Title: Trypanosoma brucei Tb927.11.1980, zinc finger protein family member, putative

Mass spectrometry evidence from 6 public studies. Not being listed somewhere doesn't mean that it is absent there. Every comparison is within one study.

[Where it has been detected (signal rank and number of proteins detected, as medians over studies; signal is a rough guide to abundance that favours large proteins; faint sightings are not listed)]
• bloodstream form	no. 190 of 3900 (1 study)
• cultured cells	no. 300 of 3700 (4 studies, 130 to 460)

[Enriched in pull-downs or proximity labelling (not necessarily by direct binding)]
• PABP1-TurboID pull-down vs untagged wild-type control [streptavidin pull-downs of biotinylated proteins from Trypanosoma brucei bloodstream-form cells]: quantified only in PABP1 bait (n=3)